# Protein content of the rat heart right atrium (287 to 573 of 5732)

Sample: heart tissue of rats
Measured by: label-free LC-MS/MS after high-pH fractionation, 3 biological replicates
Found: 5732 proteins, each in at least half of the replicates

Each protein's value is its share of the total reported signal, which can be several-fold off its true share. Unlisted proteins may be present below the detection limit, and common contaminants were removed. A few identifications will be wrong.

| gene | protein | share (%) | detected in |
| --- | --- | --- | --- |
| Tppp3 | Tubulin polymerization-promoting protein family member 3 | 0.065 | 3/3 |
| Tnnc1 | troponin C type 1 (slow) | 0.065 | 3/3 |
| Fetub | fetuin B | 0.064 | 3/3 |
| Blvrb | biliverdin reductase B (flavin reductase (NADPH)) | 0.064 | 3/3 |
| Fgg | Fibrinogen gamma chain | 0.064 | 3/3 |
| Cox5b | cytochrome c oxidase subunit Vb | 0.064 | 3/3 |
| Mpst | 3-mercaptopyruvate sulfurtransferase | 0.064 | 3/3 |
| ENSRNOG00000045644 | histone cluster 1, H2ai-like1 | 0.063 | 3/3 |
| Cct8 | chaperonin containing Tcp1, subunit 8 (theta) | 0.063 | 3/3 |
| Hspg2 | perlecan (heparan sulfate proteoglycan 2) | 0.063 | 3/3 |
| Eef1g | Elongation factor 1-gamma | 0.063 | 3/3 |
| Cct7 | chaperonin containing Tcp1, subunit 7 (eta) | 0.062 | 3/3 |
| Igg-2a | Ig gamma-2A chain C region | 0.062 | 3/3 |
| Tcp1 | T-complex protein 1 subunit alpha | 0.062 | 3/3 |
| Tnni3 | Troponin I, cardiac muscle | 0.062 | 3/3 |
| Wdr1 | WD repeat-containing protein 1 | 0.062 | 3/3 |
| Unc45b | unc-45 homolog B (C. elegans) | 0.062 | 3/3 |
| Hspb6 | Heat shock protein beta-6 | 0.062 | 3/3 |
| Acad9 | acyl-CoA dehydrogenase family, member 9 | 0.061 | 3/3 |
| Stip1 | stress-induced phosphoprotein 1 | 0.061 | 3/3 |
| Atp1b1 | ATPase, Na+/K+ transporting, beta 1 polypeptide | 0.061 | 3/3 |
| Cox7a2 | cytochrome c oxidase subunit VIIa polypeptide 2 | 0.061 | 3/3 |
| Nid1 | nidogen 1 | 0.061 | 3/3 |
| C4b | complement component 4B (Chido blood group) | 0.061 | 3/3 |
| Anxa3 | Annexin A3 | 0.061 | 3/3 |
| Hspb2 | heat shock protein B2 | 0.06 | 3/3 |
| Dnm1l | Dynamin-1-like protein | 0.059 | 3/3 |
| Eprs | glutamyl-prolyl-tRNA synthetase | 0.059 | 3/3 |
| Pgm5 | Phosphoglucomutase-like protein 5 | 0.058 | 3/3 |
| Coq8a | Atypical kinase COQ8A, mitochondrial | 0.058 | 3/3 |
| Ndufa10 | NADH dehydrogenase (ubiquinone) 1 alpha subcomplex 10 | 0.058 | 3/3 |
| Idh3g | isocitrate dehydrogenase 3 (NAD), gamma | 0.058 | 3/3 |
| Jup | Junction plakoglobin | 0.057 | 3/3 |
| Lmnb1 | lamin B1 | 0.057 | 3/3 |
| Dbt | dihydrolipoamide branched chain transacylase E2 | 0.057 | 3/3 |
| Hrg | histidine-rich glycoprotein | 0.057 | 3/3 |
| Lonp1 | Lon protease homolog, mitochondrial | 0.057 | 3/3 |
| H2afx | H2A histone family, member X | 0.057 | 3/3 |
| Maoa | monoamine oxidase A | 0.056 | 3/3 |
| Zbtb8os | zinc finger and BTB domain containing 8 opposite strand | 0.056 | 3/3 |
| Hint1 | histidine triad nucleotide binding protein 1 | 0.056 | 3/3 |
| Eef1d | eukaryotic translation elongation factor 1 delta (guanine nucleotide exchange protein) | 0.056 | 3/3 |
| Letm1 | Mitochondrial proton/calcium exchanger protein | 0.055 | 3/3 |
| Cap2 | Adenylyl cyclase-associated protein 2 | 0.055 | 3/3 |
| Smyd1 | SET and MYND domain containing 1 | 0.055 | 3/3 |
| Adssl1 | adenylosuccinate synthase like 1 | 0.054 | 3/3 |
| Hibadh | 3-hydroxyisobutyrate dehydrogenase | 0.054 | 3/3 |
| Eif5a | eukaryotic translation initiation factor 5A | 0.054 | 3/3 |
| Cmya5 | cardiomyopathy associated 5 | 0.054 | 3/3 |
| Arhgdia | Rho GDP dissociation inhibitor (GDI) alpha | 0.054 | 3/3 |
| Ndufa8 | NADH dehydrogenase (ubiquinone) 1 alpha subcomplex, 8 | 0.053 | 3/3 |
| Tpt1 | Translationally-controlled tumor protein | 0.053 | 3/3 |
| Apoh | apolipoprotein H (beta-2-glycoprotein I) | 0.052 | 3/3 |
| Atp5mk | ATP synthase F(0) complex subunit k, mitochondrial | 0.052 | 3/3 |
| Lum | Lumican | 0.052 | 3/3 |
| Aco1 | aconitase 1, soluble | 0.052 | 3/3 |
| Coq9 | coenzyme Q9 | 0.052 | 3/3 |
| ENSRNOG00000049394 | NADH dehydrogenase (ubiquinone) Fe-S protein 6 | 0.052 | 3/3 |
| Cct5 | T-complex protein 1 subunit epsilon | 0.052 | 3/3 |
| Tagln2 | Transgelin-2 | 0.051 | 3/3 |
| Tpp2 | tripeptidyl peptidase II | 0.051 | 3/3 |
| Arhgap1 | Rho GTPase activating protein 1 | 0.051 | 3/3 |
| Gstp1 | Glutathione S-transferase P | 0.051 | 3/3 |
| Gdi1 | GDP dissociation inhibitor 1 | 0.051 | 3/3 |
| Pbxip1 | Pre-B-cell leukemia transcription factor-interacting protein 1 | 0.05 | 3/3 |
| Pc | pyruvate carboxylase | 0.05 | 3/3 |
| Anxa11 | annexin A11 | 0.05 | 3/3 |
| Ywhaq | tyrosine 3-monooxygenase/tryptophan 5-monooxygenase activation protein, theta | 0.05 | 3/3 |
| Ctnna1 | catenin (cadherin-associated protein), alpha 1, 102kDa | 0.049 | 3/3 |
| Cct6a | chaperonin containing Tcp1, subunit 6A (zeta 1) | 0.049 | 3/3 |
| Plin4 | perilipin 4 | 0.049 | 3/3 |
| Psmd2 | 26S proteasome non-ATPase regulatory subunit 2 | 0.049 | 3/3 |
| Rpl7a | Large ribosomal subunit protein eL8 | 0.049 | 3/3 |
| Canx | calnexin | 0.049 | 3/3 |
| Tst | thiosulfate sulfurtransferase | 0.049 | 3/3 |
| Rpl4 | ribosomal protein L4 | 0.048 | 3/3 |
| Glo1 | Lactoylglutathione lyase | 0.048 | 3/3 |
| Opa1 | optic atrophy 1 | 0.048 | 3/3 |
| Calm3 | calmodulin 2 | 0.047 | 3/3 |
| Rab1b | RAB1B, member RAS oncogene family | 0.047 | 3/3 |
| Mvp | major vault protein | 0.047 | 3/3 |
| Cd36 | CD36 molecule (thrombospondin receptor) | 0.047 | 3/3 |
| LOC680968 | high-mobility group (nonhistone chromosomal) protein 1-like 1 | 0.046 | 3/3 |
| Ddt | D-dopachrome tautomerase | 0.046 | 3/3 |
| Hrc | histidine rich calcium binding protein | 0.046 | 3/3 |
| Eif4a2 | eukaryotic translation initiation factor 4A2 | 0.046 | 3/3 |
| Smpx | small muscle protein, X-linked | 0.046 | 3/3 |
| Atp5j2 | ATP synthase, H+ transporting, mitochondrial Fo complex, subunit F2 | 0.046 | 3/3 |
| Fbn1 | fibrillin 1 | 0.045 | 3/3 |
| Kpnb1 | karyopherin (importin) beta 1 | 0.045 | 3/3 |
| ENSRNOG00000020602 | NADH dehydrogenase (ubiquinone) 1 alpha subcomplex, 13 | 0.045 | 3/3 |
| Ndufa5 | NADH dehydrogenase (ubiquinone) 1 alpha subcomplex 5 | 0.045 | 3/3 |
| Ndufs4 | NADH dehydrogenase [ubiquinone] iron-sulfur protein 4, mitochondrial | 0.045 | 3/3 |
| Uqcrq | ubiquinol-cytochrome c reductase, complex III subunit VII | 0.045 | 3/3 |
| Cav1 | caveolin 1, caveolae protein | 0.045 | 3/3 |
| Dysf | dysferlin | 0.045 | 3/3 |
| Ank1 | ankyrin 1, erythrocytic | 0.045 | 3/3 |
| Ugp2 | UDP-glucose pyrophosphorylase 2 | 0.044 | 3/3 |
| Esd | esterase D | 0.044 | 3/3 |
| Sec31a | SEC31 homolog A (S. cerevisiae) | 0.044 | 3/3 |
| Bmp10 | Bone morphogenetic protein 10 | 0.044 | 2/3 |
| Rplp0 | Large ribosomal subunit protein uL10 | 0.044 | 3/3 |
| Vps35 | vacuolar protein sorting 35 homolog (S. cerevisiae) | 0.044 | 3/3 |
| Prelp | Prolargin | 0.043 | 3/3 |
| Ptgr1 | prostaglandin reductase 1 | 0.043 | 3/3 |
| Eci2 | enoyl-CoA delta isomerase 2 | 0.043 | 3/3 |
| Oat | Ornithine aminotransferase, mitochondrial | 0.043 | 3/3 |
| Tubb5 | tubulin, beta 5 class I | 0.043 | 3/3 |
| Cfb | complement component 2 | 0.043 | 3/3 |
| Hk2 | Hexokinase-2 | 0.043 | 3/3 |
| Ndufa2 | NADH dehydrogenase (ubiquinone) 1 alpha subcomplex, 2 | 0.043 | 3/3 |
| Ahcy | Adenosylhomocysteinase | 0.043 | 3/3 |
| Rps3 | ribosomal protein S3 | 0.043 | 3/3 |
| Itih3 | Inter-alpha-trypsin inhibitor heavy chain H3 | 0.043 | 3/3 |
| Rpsa | ribosomal protein SA | 0.043 | 3/3 |
| Rrbp1 | ribosome binding protein 1 | 0.043 | 3/3 |
| Dstn | Destrin | 0.042 | 3/3 |
| Obscn | obscurin, cytoskeletal calmodulin and titin-interacting RhoGEF | 0.042 | 3/3 |
| LOC498555 | similar to 60S acidic ribosomal protein P2 | 0.042 | 3/3 |
| Slmap | sarcolemma associated protein | 0.042 | 3/3 |
| Cfl2 | cofilin 2, muscle | 0.042 | 3/3 |
| Atp5d | ATP synthase, H+ transporting, mitochondrial F1 complex, delta subunit | 0.042 | 3/3 |
| Iffo2 | taste receptor, type 1, member 2 | 0.042 | 3/3 |
| Aoc3 | proteasome (prosome, macropain) activator subunit 3 | 0.041 | 3/3 |
| Ndufs5b | NADH dehydrogenase (ubiquinone) Fe-S protein 5 | 0.041 | 3/3 |
| Tns1 | tensin 1 | 0.041 | 3/3 |
| Psme1 | proteasome (prosome, macropain) activator subunit 1 | 0.041 | 3/3 |
| Mtch2 | mitochondrial carrier 2 | 0.041 | 3/3 |
| Mrps36 | mitochondrial ribosomal protein S36 | 0.041 | 3/3 |
| Cfh | complement factor H | 0.04 | 3/3 |
| Bag3 | Bcl2-associated athanogene 3 | 0.04 | 3/3 |
| Pdlim1 | PDZ and LIM domain protein 1 | 0.04 | 3/3 |
| Txn1 | thioredoxin 1 | 0.04 | 3/3 |
| Crat | carnitine O-acetyltransferase | 0.04 | 3/3 |
| Dpysl3 | Dihydropyrimidinase-related protein 3 | 0.04 | 3/3 |
| Ces1c | carboxylesterase 1C | 0.039 | 3/3 |
| Gnb1 | Guanine nucleotide-binding protein G(I)/G(S)/G(T) subunit beta-1 | 0.039 | 3/3 |
| Prkar1a | protein kinase, cAMP-dependent, regulatory, type I, alpha | 0.039 | 3/3 |
| Rpl12 | Large ribosomal subunit protein uL11 | 0.039 | 3/3 |
| Hint2 | histidine triad nucleotide binding protein 2 | 0.039 | 3/3 |
| Col6a1 | collagen, type VI, alpha 1 | 0.039 | 3/3 |
| Bzw2 | eIF5-mimic protein 1 | 0.039 | 3/3 |
| Igkc | immunoglobulin kappa constant | 0.039 | 3/3 |
| Col14a1 | collagen, type XIV, alpha 1 | 0.039 | 3/3 |
| Rpn1 | ribophorin I | 0.038 | 3/3 |
| Klhl41 | Kelch-like protein 41 | 0.038 | 3/3 |
| Nit2 | nitrilase family, member 2 | 0.038 | 3/3 |
| Ndrg2 | NDRG family member 2 | 0.038 | 3/3 |
| Tkt | transketolase | 0.038 | 3/3 |
| Copa | coatomer protein complex subunit alpha | 0.038 | 3/3 |
| Kif5b | kinesin family member 5B | 0.037 | 3/3 |
| Psap | prosaposin | 0.037 | 3/3 |
| Pdk2 | pyruvate dehydrogenase kinase, isozyme 2 | 0.037 | 3/3 |
| Ccdc141 | Coiled-coil domain-containing protein 141 | 0.037 | 3/3 |
| Dctn2 | Dynactin subunit 2 | 0.037 | 3/3 |
| H1f0 | H1 histone family, member 0 | 0.037 | 3/3 |
| Psmc5 | proteasome (prosome, macropain) 26S subunit, ATPase, 5 | 0.036 | 3/3 |
| Hnrnpu | Heterogeneous nuclear ribonucleoprotein U | 0.036 | 3/3 |
| Hspa8 | heat shock 70kDa protein 8 | 0.036 | 3/3 |
| Dnm2 | dynamin 2 | 0.036 | 3/3 |
| Psmd1 | proteasome (prosome, macropain) 26S subunit, non-ATPase, 1 | 0.036 | 3/3 |
| Smurf1 | SMAD specific E3 ubiquitin protein ligase 1 | 0.036 | 3/3 |
| Rpl7 | ribosomal protein L7 | 0.036 | 3/3 |
| Ap2b1 | adaptor-related protein complex 2, beta 1 subunit | 0.035 | 3/3 |
| Rab11a | Ras-related protein Rab-11A | 0.035 | 3/3 |
| Clic4 | chloride intracellular channel 4 | 0.035 | 3/3 |
| Mut | methylmalonyl CoA mutase | 0.035 | 3/3 |
| Ddah1 | N(G),N(G)-dimethylarginine dimethylaminohydrolase 1 | 0.035 | 3/3 |
| Aldh7a1 | Alpha-aminoadipic semialdehyde dehydrogenase | 0.035 | 3/3 |
| Dctn1 | dynactin 1 | 0.034 | 3/3 |
| Lamb2 | laminin, beta 2 | 0.034 | 3/3 |
| Psmc2 | proteasome (prosome, macropain) 26S subunit, ATPase 2 | 0.034 | 3/3 |
| Atp5e | ATP synthase, H+ transporting, mitochondrial F1 complex, epsilon subunit | 0.034 | 3/3 |
| Eea1 | early endosome antigen 1 | 0.034 | 3/3 |
| Pcmt1 | protein-L-isoaspartate (D-aspartate) O-methyltransferase 1 | 0.034 | 3/3 |
| Sorbs1 | sorbin and SH3 domain containing 1 | 0.034 | 3/3 |
| Mif | Macrophage migration inhibitory factor | 0.034 | 3/3 |
| Ndufb4 | similar to NADH dehydrogenase (ubiquinone) 1 beta subcomplex, 4, 15kDa | 0.034 | 3/3 |
| Psmc3 | proteasome (prosome, macropain) 26S subunit, ATPase 3 | 0.034 | 3/3 |
| Snd1 | staphylococcal nuclease and tudor domain containing 1 | 0.034 | 3/3 |
| Hnrpa3 | heterogeneous nuclear ribonucleoprotein A3, pseudogene 1 | 0.033 | 3/3 |
| Akr1c15 | Aldo-keto reductase family 1 member C15 | 0.033 | 3/3 |
| Ak2 | adenylate kinase 2 | 0.033 | 3/3 |
| Adh5 | Alcohol dehydrogenase class-3 | 0.033 | 3/3 |
| Gnb2l1 | guanine nucleotide binding protein (G protein), beta polypeptide 2 like 1 | 0.033 | 3/3 |
| Pdgfrb | platelet derived growth factor receptor, beta polypeptide | 0.033 | 3/3 |
| Psmd11 | proteasome (prosome, macropain) 26S subunit, non-ATPase, 11 | 0.033 | 3/3 |
| Cbr1 | carbonyl reductase | 0.033 | 3/3 |
| Arf1 | ADP-ribosylation factor 1 | 0.033 | 3/3 |
| Rpl6 | ribosomal protein L6 | 0.033 | 3/3 |
| RGD1310507 | similar to RIKEN cDNA 1300017J02 | 0.033 | 3/3 |
| Psma6 | Proteasome subunit alpha type-6 | 0.033 | 3/3 |
| Ppp1cb | Serine/threonine-protein phosphatase PP1-beta catalytic subunit | 0.033 | 3/3 |
| Usp5 | ubiquitin specific peptidase 5 (isopeptidase T) | 0.033 | 3/3 |
| Dnpep | aspartyl aminopeptidase | 0.032 | 3/3 |
| Bcam | Basal cell adhesion molecule | 0.032 | 3/3 |
| Eif3a | Eukaryotic translation initiation factor 3 subunit A | 0.032 | 3/3 |
| Crp | C-reactive protein, pentraxin-related | 0.032 | 3/3 |
| Psmc4 | 26S proteasome regulatory subunit 6B | 0.032 | 3/3 |
| Ak3 | adenylate kinase 3 | 0.032 | 3/3 |
| Ola1 | Obg-like ATPase 1 | 0.032 | 3/3 |
| Mthfd1 | methylenetetrahydrofolate dehydrogenase (NADP+ dependent) 1, methenyltetrahydrofolate cyclohydrolase, formyltetrahydrofolate synthetase | 0.032 | 3/3 |
| Ctsd | cathepsin D | 0.032 | 3/3 |
| Flnb | filamin B, beta | 0.032 | 3/3 |
| Samm50 | Sorting and assembly machinery component 50 homolog | 0.032 | 3/3 |
| Itgb1 | integrin, beta 1 | 0.031 | 3/3 |
| Txnrd2 | Thioredoxin reductase 2, mitochondrial | 0.031 | 3/3 |
| Sfpq | splicing factor proline/glutamine-rich | 0.031 | 3/3 |
| Ddx1 | ATP-dependent RNA helicase DDX1 | 0.031 | 3/3 |
| Pnp | Purine nucleoside phosphorylase | 0.031 | 3/3 |
| Dag1 | dystroglycan 1 (dystrophin-associated glycoprotein 1) | 0.031 | 3/3 |
| Pdlim3 | PDZ and LIM domain 3 | 0.031 | 3/3 |
| Rps8 | ribosomal protein S8 | 0.031 | 3/3 |
| Shmt2 | serine hydroxymethyltransferase 2 (mitochondrial) | 0.03 | 3/3 |
| Speg | Striated muscle-specific serine/threonine-protein kinase | 0.03 | 3/3 |
| Ndufc2 | NADH dehydrogenase (ubiquinone) 1, subcomplex unknown, 2 | 0.03 | 3/3 |
| Trap1 | TNF receptor-associated protein 1 | 0.03 | 3/3 |
| Lama4 | laminin, alpha 4 | 0.03 | 3/3 |
| Rnh1 | ribonuclease/angiogenin inhibitor 1 | 0.03 | 3/3 |
| Fhl2 | Four and a half LIM domains protein 2 | 0.03 | 3/3 |
| Ndufs7 | NADH dehydrogenase (ubiquinone) Fe-S protein 7 | 0.03 | 3/3 |
| Epb41l2 | erythrocyte membrane protein band 4.1-like 2 | 0.03 | 3/3 |
| Cdh2 | cadherin 2 | 0.03 | 3/3 |
| Iqgap1 | IQ motif containing GTPase activating protein 1 | 0.03 | 3/3 |
| Ddb1 | damage-specific DNA binding protein 1, 127kDa | 0.03 | 3/3 |
| Fabp5 | fatty acid binding protein 5, epidermal | 0.03 | 3/3 |
| Dbi | diazepam binding inhibitor (GABA receptor modulator, acyl-CoA binding protein) | 0.03 | 3/3 |
| Rpl18 | ribosomal protein L18 | 0.03 | 3/3 |
| Bcat2 | branched chain amino acid transaminase 2, mitochondrial | 0.03 | 3/3 |
| Prkaca | protein kinase, cAMP-dependent, catalytic, alpha | 0.029 | 3/3 |
| Cse1l | CSE1 chromosome segregation 1-like (yeast) | 0.029 | 3/3 |
| Ppa2 | pyrophosphatase (inorganic) 2 | 0.029 | 3/3 |
| Gpd1l | glycerol-3-phosphate dehydrogenase 1-like | 0.029 | 3/3 |
| Ptgr2 | prostaglandin reductase 2 | 0.029 | 3/3 |
| Ndufa7 | NADH dehydrogenase (ubiquinone) 1 alpha subcomplex, 7 | 0.029 | 3/3 |
| Rtn4 | reticulon 4 | 0.029 | 3/3 |
| Cap1 | CAP, adenylate cyclase-associated protein 1 (yeast) | 0.029 | 3/3 |
| Chchd3 | coiled-coil-helix-coiled-coil-helix domain containing 3 | 0.029 | 3/3 |
| Hibch | 3-hydroxyisobutyryl-CoA hydrolase, mitochondrial | 0.029 | 3/3 |
| Ttn | titin | 0.028 | 3/3 |
| Cyc1 | cytochrome c-1 | 0.028 | 3/3 |
| Pdhx | pyruvate dehydrogenase complex, component X | 0.028 | 3/3 |
| ENSRNOG00000048564 | ribosomal protein S12-like | 0.028 | 3/3 |
| Rpl5 | Large ribosomal subunit protein uL18 | 0.028 | 3/3 |
| Reep5 | receptor accessory protein 5 | 0.028 | 3/3 |
| Kng2 | kininogen 2 | 0.028 | 3/3 |
| Hdlbp | high density lipoprotein binding protein | 0.028 | 3/3 |
| Ndufb10 | NADH dehydrogenase (ubiquinone) 1 beta subcomplex, 10 | 0.028 | 3/3 |
| F2 | coagulation factor II | 0.028 | 3/3 |
| Rpl3 | ribosomal protein L3 | 0.028 | 3/3 |
| Rps4x | Small ribosomal subunit protein eS4 | 0.028 | 3/3 |
| Psmc1 | proteasome (prosome, macropain) 26S subunit, ATPase, 1 | 0.028 | 3/3 |
| Ncl | nucleolin | 0.027 | 3/3 |
| Afg3l2 | AFG3-like AAA ATPase 2 | 0.027 | 3/3 |
| Lgals5 | lectin, galactose binding, soluble 5 | 0.027 | 3/3 |
| Iars | isoleucyl-tRNA synthetase | 0.027 | 3/3 |
| Psma5 | proteasome (prosome, macropain) subunit, alpha type 5 | 0.027 | 3/3 |
| Serpinb6 | serpin peptidase inhibitor, clade B (ovalbumin), member 6 | 0.027 | 3/3 |
| Rps9 | ribosomal protein S9 | 0.027 | 3/3 |
| Gys1 | Glycogen [starch] synthase, muscle | 0.027 | 3/3 |
| Aprt | adenine phosphoribosyl transferase | 0.027 | 3/3 |
| C1qbp | complement component 1, q subcomponent binding protein | 0.027 | 3/3 |
| Slc25a20 | solute carrier family 25 (carnitine/acylcarnitine translocase), member 20 | 0.027 | 3/3 |
| Pcbp2 | poly(rC) binding protein 2 | 0.027 | 3/3 |
| Trim72 | Tripartite motif-containing protein 72 | 0.027 | 3/3 |
| Ddx39b | Spliceosome RNA helicase Ddx39b | 0.026 | 3/3 |
| Rmdn1 | Regulator of microtubule dynamics protein 1 | 0.026 | 3/3 |
| Atad1 | ATPase family, AAA domain containing 1 | 0.026 | 3/3 |
| Apool | apolipoprotein O-like | 0.026 | 3/3 |
| Ran/Rasl2-9 | GTP-binding nuclear protein Ran | 0.026 | 3/3 |
| Hyou1 | hypoxia up-regulated 1 | 0.026 | 3/3 |
| Rab2a | RAB2A, member RAS oncogene family | 0.026 | 3/3 |
| Ces1d | carboxylesterase 1D | 0.026 | 3/3 |
| Rtn3 | Reticulon-3 | 0.026 | 3/3 |
| Bckdha | branched chain ketoacid dehydrogenase E1, alpha polypeptide | 0.026 | 3/3 |
| Gnai2 | Guanine nucleotide-binding protein G(i) subunit alpha-2 | 0.025 | 3/3 |
| Rpl8 | 60S ribosomal protein L8-like | 0.025 | 3/3 |
| Pmpca | peptidase (mitochondrial processing) alpha | 0.025 | 3/3 |
| Txnl1 | Thioredoxin-like protein 1 | 0.025 | 3/3 |
| Calu | calumenin | 0.025 | 3/3 |
| Dcn | Decorin | 0.025 | 3/3 |
| Elob | transcription elongation factor B (SIII), polypeptide 2 | 0.025 | 3/3 |
| Prkar2a | cAMP-dependent protein kinase type II-alpha regulatory subunit | 0.025 | 3/3 |
| Rps3a | Small ribosomal subunit protein eS1 | 0.025 | 3/3 |
| Nucb1 | nucleobindin 1 | 0.025 | 3/3 |
| Itih1 | inter-alpha trypsin inhibitor, heavy chain 1 | 0.025 | 3/3 |
| Acadsb | acyl-CoA dehydrogenase, short/branched chain | 0.025 | 3/3 |